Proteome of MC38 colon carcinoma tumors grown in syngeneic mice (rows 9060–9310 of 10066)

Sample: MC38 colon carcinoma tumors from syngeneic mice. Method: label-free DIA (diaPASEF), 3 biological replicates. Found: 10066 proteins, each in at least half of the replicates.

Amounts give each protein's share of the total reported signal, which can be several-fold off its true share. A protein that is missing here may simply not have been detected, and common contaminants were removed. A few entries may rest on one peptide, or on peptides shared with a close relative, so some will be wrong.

gene,name,share (ppm),detected_in
Slit3,Slit homolog 3 protein,1.5,3/3
Nacc2,Nucleus accumbens-associated protein 2,1.5,3/3
Mtus1,Microtubule-associated tumor suppressor 1 homolog,1.5,2/3
Iftap,Intraflagellar transport-associated protein,1.5,3/3
Klhl22,Kelch-like protein 22,1.5,3/3
Atg14,Beclin 1-associated autophagy-related key regulator,1.5,3/3
Pde8a,"High affinity cAMP-specific and IBMX-insensitive 3',5'-cyclic phosphodiesterase 8A",1.5,3/3
Oxld1,Oxidoreductase-like domain-containing protein 1,1.5,3/3
Cebpg,CCAAT/enhancer-binding protein gamma,1.5,3/3
Bub1,Mitotic checkpoint serine/threonine-protein kinase BUB1,1.5,3/3
Gas6,Growth arrest-specific protein 6,1.5,3/3
Col6a6,Collagen alpha-6(VI) chain,1.5,3/3
Robo2,Roundabout homolog 2,1.5,3/3
Dsc2,Desmocollin-2,1.5,3/3
Kif21b,Kinesin-like protein KIF21B,1.5,3/3
Elk4,ETS domain-containing protein Elk-4,1.5,3/3
Cenps,Centromere protein S,1.5,3/3
Emp2,Epithelial membrane protein 2,1.5,3/3
Cd3e,T-cell surface glycoprotein CD3 epsilon chain,1.5,3/3
Mettl23,Histone-arginine methyltransferase METTL23,1.5,3/3
Lox,Protein-lysine 6-oxidase,1.5,3/3
Ksr1,Kinase suppressor of Ras 1,1.5,3/3
Prf1,Perforin-1,1.5,3/3
Adcy6,Adenylate cyclase type 6,1.5,3/3
Rit1,GTP-binding protein Rit1,1.5,3/3
Rpusd1,RNA pseudouridylate synthase domain-containing protein 1,1.5,3/3
Taf10,Transcription initiation factor TFIID subunit 10,1.5,3/3
Ucp2,Dicarboxylate carrier UCP2,1.5,3/3
Lcat,Phosphatidylcholine-sterol acyltransferase,1.5,3/3
Dagla,Diacylglycerol lipase-alpha,1.5,3/3
Ino80d,INO80 complex subunit D,1.5,3/3
Trim72,Tripartite motif-containing protein 72,1.5,3/3
Mapkapk5,MAP kinase-activated protein kinase 5,1.5,3/3
Rlim,E3 ubiquitin-protein ligase RLIM,1.5,3/3
Klf5,Krueppel-like factor 5,1.5,3/3
Gng11,Guanine nucleotide-binding protein G(I)/G(S)/G(O) subunit gamma-11,1.5,3/3
Sycp2l,Synaptonemal complex protein 2-like,1.5,2/3
Nsd1,"Histone-lysine N-methyltransferase, H3 lysine-36 specific",1.5,3/3
Rgs17,Regulator of G-protein signaling 17,1.5,2/3
Ankrd26,Ankyrin repeat domain-containing protein 26,1.5,3/3
rp9,Retinitis pigmentosa 9 protein homolog,1.5,3/3
Faap20,Fanconi anemia core complex-associated protein 20,1.5,3/3
Cracr2b,EF-hand calcium-binding domain-containing protein 4A,1.5,3/3
Sesn1,Sestrin-1,1.4,3/3
Usp37,Ubiquitin carboxyl-terminal hydrolase 37,1.4,3/3
Ntn1,Netrin-1,1.4,3/3
P01643,Ig kappa chain V-V region MOPC 173,1.4,3/3
Recql4,ATP-dependent DNA helicase Q4,1.4,3/3
Coq2,"4-hydroxybenzoate polyprenyltransferase, mitochondrial",1.4,2/3
Shank3,SH3 and multiple ankyrin repeat domains protein 3,1.4,3/3
Ccdc9b,Coiled-coil domain-containing protein 9B,1.4,3/3
Sat2,Thialysine N-epsilon-acetyltransferase,1.4,3/3
Etv3,ETS translocation variant 3,1.4,3/3
Tulp4,Tubby-related protein 4,1.4,3/3
Fhip2b,FHF complex subunit HOOK-interacting protein 2B,1.4,3/3
Xrcc3,DNA repair protein XRCC3,1.4,3/3
Cd248,Endosialin,1.4,3/3
Csf1,Macrophage colony-stimulating factor 1,1.4,3/3
Podn,Podocan,1.4,2/3
Ikzf3,Zinc finger protein Aiolos,1.4,3/3
Helq,Helicase POLQ-like,1.4,3/3
Ddb2,DNA damage-binding protein 2,1.4,3/3
Il18bp,Interleukin-18-binding protein,1.4,3/3
Tle6,Transducin-like enhancer protein 6,1.4,3/3
Csgalnact1,Chondroitin sulfate N-acetylgalactosaminyltransferase 1,1.4,3/3
Sh3tc2,SH3 domain and tetratricopeptide repeat-containing protein 2,1.4,2/3
Kdm4c,Lysine-specific demethylase 4C,1.4,3/3
Espn,Espin,1.4,3/3
Rsad1,"Radical S-adenosyl methionine domain-containing protein 1, mitochondrial",1.4,3/3
Atg16l2,Protein Atg16l2,1.4,3/3
Gen1,Flap endonuclease GEN homolog 1,1.4,3/3
Ndor1,NADPH-dependent diflavin oxidoreductase 1,1.4,3/3
Znf335,Zinc finger protein 335,1.4,3/3
Tbc1d12,TBC1 domain family member 12,1.4,3/3
Mr1,Major histocompatibility complex class I-related protein 1,1.4,3/3
Mib2,E3 ubiquitin-protein ligase MIB2,1.4,3/3
Enpp2,Autotaxin,1.4,3/3
Mier2,Mesoderm induction early response protein 2,1.4,3/3
Pcgf1,Polycomb group RING finger protein 1,1.4,3/3
Erg,Transcriptional regulator ERG,1.4,3/3
Rnf41,E3 ubiquitin-protein ligase NRDP1,1.4,3/3
Arhgap32,Rho GTPase-activating protein 32,1.4,3/3
Foxj2,Forkhead box protein J2,1.4,2/3
Sh2b3,SH2B adapter protein 3,1.4,3/3
Magi3,"Membrane-associated guanylate kinase, WW and PDZ domain-containing protein 3",1.4,3/3
Dcun1d3,DCN1-like protein 3,1.4,3/3
Rilpl2,RILP-like protein 2,1.4,3/3
Fnip2,Folliculin-interacting protein 2,1.4,3/3
Suv39h2,Histone-lysine N-methyltransferase SUV39H2,1.4,3/3
Dtx3,Probable E3 ubiquitin-protein ligase DTX3,1.4,3/3
Rassf4,Ras association domain-containing protein 4,1.4,3/3
Fam83g,Protein FAM83G,1.4,3/3
Ufsp1,Ufm1-specific protease 1,1.4,3/3
Gli3,Transcriptional activator GLI3,1.4,3/3
Cenpt,Centromere protein T,1.4,3/3
Tspan5,Tetraspanin-5,1.4,3/3
Laptm5,Lysosomal-associated transmembrane protein 5,1.4,3/3
Mdfic,MyoD family inhibitor domain-containing protein,1.4,3/3
Igfbp4,Insulin-like growth factor-binding protein 4,1.4,3/3
Ror1,Inactive tyrosine-protein kinase transmembrane receptor ROR1,1.4,3/3
Ensa,Alpha-endosulfine,1.4,3/3
Gucy1a1,Guanylate cyclase soluble subunit alpha-1,1.4,3/3
Itgb2l,Integrin beta-2-like protein,1.4,3/3
Pgap4,GPI-N-acetylgalactosamine transferase PGAP4,1.4,3/3
Chdh,"Choline dehydrogenase, mitochondrial",1.4,3/3
Slx1b,Structure-specific endonuclease subunit SLX1,1.4,3/3
Slc27a3,Long-chain fatty acid transport protein 3,1.4,3/3
Cd37,Leukocyte antigen CD37,1.4,2/3
Xirp2,Xin actin-binding repeat-containing protein 2,1.4,3/3
Q9CR55,UPF0547 protein C16orf87 homolog,1.4,3/3
Brca2,Breast cancer type 2 susceptibility protein homolog,1.4,3/3
Gpr39,G-protein coupled receptor 39,1.4,2/3
Plscr4,Phospholipid scramblase 4,1.4,3/3
Fam193b,Protein FAM193B,1.4,3/3
Cd8b,T-cell surface glycoprotein CD8 beta chain,1.4,3/3
Znf467,Zinc finger protein 467,1.4,3/3
Senp6,Sentrin-specific protease 6,1.4,3/3
Lrrc32,Transforming growth factor beta activator LRRC32,1.4,3/3
Id3,DNA-binding protein inhibitor ID-3,1.4,3/3
Ccdc32,Coiled-coil domain-containing protein 32,1.4,3/3
Srd5a1,3-oxo-5-alpha-steroid 4-dehydrogenase 1,1.4,3/3
Mrfap1,MORF4 family-associated protein 1,1.4,3/3
Cxcl16,C-X-C motif chemokine 16,1.4,3/3
Mapkbp1,Mitogen-activated protein kinase-binding protein 1,1.4,3/3
Zmat3,Zinc finger matrin-type protein 3,1.4,3/3
Prkce,Protein kinase C epsilon type,1.4,3/3
Tec,Tyrosine-protein kinase Tec,1.4,3/3
Acy3,N-acyl-aromatic-L-amino acid amidohydrolase (carboxylate-forming),1.4,3/3
Dtx4,E3 ubiquitin-protein ligase DTX4,1.4,3/3
Zdhhc8,Palmitoyltransferase ZDHHC8,1.4,3/3
Ccn2,CCN family member 2,1.4,3/3
Itgae,Integrin alpha-E,1.4,3/3
Kctd21,BTB/POZ domain-containing protein KCTD21,1.4,3/3
B4galt4,"Beta-1,4-galactosyltransferase 4",1.4,3/3
Ift52,Intraflagellar transport protein 52 homolog,1.4,3/3
Yod1,Ubiquitin thioesterase OTU1,1.4,3/3
Agap2,"Arf-GAP with GTPase, ANK repeat and PH domain-containing protein 2",1.4,2/3
Radx,RPA-related protein RADX,1.3,3/3
Ttc3,E3 ubiquitin-protein ligase TTC3,1.3,3/3
Gtdc1,tRNA-queuosine alpha-mannosyltransferase,1.3,3/3
Pcbp3,Poly(rC)-binding protein 3,1.3,3/3
Abtb2,Ankyrin repeat and BTB/POZ domain-containing protein 2,1.3,3/3
Tlr5,Toll-like receptor 5,1.3,2/3
Il12rb1,Interleukin-12 receptor subunit beta-1,1.3,3/3
Mtfmt,"Methionyl-tRNA formyltransferase, mitochondrial",1.3,3/3
Zdhhc14,Palmitoyltransferase ZDHHC14,1.3,3/3
Slc25a23,Mitochondrial adenyl nucleotide antiporter SLC25A23,1.3,3/3
Tcf12,Transcription factor 12,1.3,3/3
Trim8,E3 ubiquitin-protein ligase TRIM8,1.3,3/3
Fmo1,Flavin-containing monooxygenase 1,1.3,2/3
Cntnap2,Contactin-associated protein-like 2,1.3,3/3
Usp1,Ubiquitin carboxyl-terminal hydrolase 1,1.3,3/3
Cd79a,B-cell antigen receptor complex-associated protein alpha chain,1.3,3/3
Mybpc2,"Myosin-binding protein C, fast-type",1.3,2/3
St7l,Suppressor of tumorigenicity 7 protein-like,1.3,3/3
Bbs10,BBSome complex assembly protein BBS10,1.3,3/3
Mbp,Myelin basic protein,1.3,3/3
Fbh1,F-box DNA helicase 1,1.3,3/3
Ppl,Periplakin,1.3,3/3
Olfm4,Olfactomedin-4,1.3,2/3
Ahdc1,Transcription factor Gibbin,1.3,3/3
Jaml,Junctional adhesion molecule-like,1.3,3/3
Aldh3b2,Aldehyde dehydrogenase family 3 member B2,1.3,2/3
Adam2,Disintegrin and metalloproteinase domain-containing protein 2,1.3,3/3
Taf4b,Transcription initiation factor TFIID subunit 4B,1.3,3/3
Sema4g,Semaphorin-4G,1.3,2/3
Tbx20,T-box transcription factor TBX20,1.3,3/3
Nr1d1,Nuclear receptor subfamily 1 group D member 1,1.3,3/3
Pclaf,PCNA-associated factor,1.3,3/3
Satb2,DNA-binding protein SATB2,1.3,3/3
Zdhhc18,Palmitoyltransferase ZDHHC18,1.3,3/3
Cdca3,Cell division cycle-associated protein 3,1.3,3/3
Pck1,"Phosphoenolpyruvate carboxykinase, cytosolic [GTP]",1.3,2/3
Ptms,Parathymosin,1.3,3/3
Jcad,Junctional cadherin 5-associated protein,1.3,3/3
Ube2e2,Ubiquitin-conjugating enzyme E2 E2,1.3,3/3
Cstpp1,Centriolar satellite-associated tubulin polyglutamylase complex regulator 1,1.3,3/3
Mgmt,Methylated-DNA--protein-cysteine methyltransferase,1.3,3/3
Lrr1,Leucine-rich repeat protein 1,1.3,2/3
Acot11,Acyl-coenzyme A thioesterase 11,1.3,3/3
G2e3,G2/M phase-specific E3 ubiquitin-protein ligase,1.3,3/3
Uimc1,BRCA1-A complex subunit RAP80,1.3,2/3
Slfn2,Schlafen family member 2,1.3,3/3
Spata13,Spermatogenesis-associated protein 13,1.3,3/3
Rftn2,Raftlin-2,1.3,3/3
Nectin3,Nectin-3,1.3,3/3
Tamalin,General receptor for phosphoinositides 1-associated scaffold protein,1.3,3/3
Dpep2,Dipeptidase 2,1.3,3/3
Dcbld1,"Discoidin, CUB and LCCL domain-containing protein 1",1.3,3/3
Spata2,Spermatogenesis-associated protein 2,1.3,3/3
Plekhh1,Pleckstrin homology domain-containing family H member 1,1.3,3/3
Acan,Aggrecan core protein,1.3,3/3
Vipr2,Vasoactive intestinal polypeptide receptor 2,1.3,3/3
Cst7,Cystatin-F,1.3,3/3
Mmd,Monocyte to macrophage differentiation factor,1.3,3/3
Cd80,T-lymphocyte activation antigen CD80,1.3,3/3
Loxl1,Lysyl oxidase homolog 1,1.3,3/3
F8,Coagulation factor VIII,1.3,2/3
Klhdc3,Kelch domain-containing protein 3,1.3,3/3
Rccd1,RCC1 domain-containing protein 1,1.3,3/3
Nudt18,8-oxo-dGDP phosphatase NUDT18,1.3,3/3
Polg2,DNA polymerase subunit gamma-2,1.3,3/3
Pde4d,"3',5'-cyclic-AMP phosphodiesterase 4D",1.3,3/3
Cd2,T-cell surface antigen CD2,1.2,2/3
Asb11,Ankyrin repeat and SOCS box protein 11,1.2,3/3
Scoc,Short coiled-coil protein,1.2,3/3
Lrrc58,Leucine-rich repeat-containing protein 58,1.2,2/3
Pard6b,Partitioning defective 6 homolog beta,1.2,3/3
Caskin1,Caskin-1,1.2,2/3
Npat,Protein NPAT,1.2,3/3
Rab11fip2,Rab11 family-interacting protein 2,1.2,3/3
Cd302,CD302 antigen,1.2,3/3
Znf524,Zinc finger protein 524,1.2,3/3
Ddit3,DNA damage-inducible transcript 3 protein,1.2,2/3
Fbxw4,F-box/WD repeat-containing protein 4,1.2,3/3
Grem1,Gremlin-1,1.2,3/3
Pias3,E3 SUMO-protein ligase PIAS3,1.2,3/3
Itgb4,Integrin beta-4,1.2,3/3
Spire2,Protein spire homolog 2,1.2,3/3
Taf1c,TATA box-binding protein-associated factor RNA polymerase I subunit C,1.2,3/3
Nectin4,Nectin-4,1.2,3/3
Lynx1,Ly-6/neurotoxin-like protein 1,1.2,3/3
Grk3,G protein-coupled receptor kinase 3,1.2,3/3
Zscan21,Zinc finger and SCAN domain-containing protein 21,1.2,3/3
Klf8,Krueppel-like factor 8,1.2,3/3
Mcm10,Protein MCM10 homolog,1.2,3/3
Slc25a26,Mitochondrial S-adenosylmethionine carrier protein,1.2,3/3
Mlph,Melanophilin,1.2,2/3
Arl5b,ADP-ribosylation factor-like protein 5B,1.2,3/3
Foxf1,Forkhead box protein F1,1.2,3/3
Anapc13,Anaphase-promoting complex subunit 13,1.2,3/3
Ankrd11,Ankyrin repeat domain-containing protein 11,1.2,3/3
Card11,Caspase recruitment domain-containing protein 11,1.2,3/3
Mapk11,Mitogen-activated protein kinase 11,1.2,3/3
Casz1,Zinc finger protein castor homolog 1,1.2,2/3
Nol4l,Nucleolar protein 4-like,1.2,3/3
Nlrc4,NLR family CARD domain-containing protein 4,1.2,3/3
Zup1,Zinc finger-containing ubiquitin peptidase 1,1.2,3/3
Ebf3,Transcription factor COE3,1.2,3/3
Rapgef3,Rap guanine nucleotide exchange factor 3,1.2,3/3
Arid5a,AT-rich interactive domain-containing protein 5A,1.2,3/3
Morc4,MORC family CW-type zinc finger protein 4,1.2,3/3
Ticam1,TIR domain-containing adapter molecule 1,1.2,3/3
Foxo1,Forkhead box protein O1,1.2,2/3
Il1r1,Interleukin-1 receptor type 1,1.2,3/3
Znf382,Zinc finger protein 382,1.2,3/3
Sytl2,Synaptotagmin-like protein 2,1.2,2/3
Mmp19,Matrix metalloproteinase-19,1.2,3/3
Kctd3,BTB/POZ domain-containing protein KCTD3,1.2,3/3
Sema6b,Semaphorin-6B,1.2,3/3
Zfp120,Zinc finger protein 120,1.2,3/3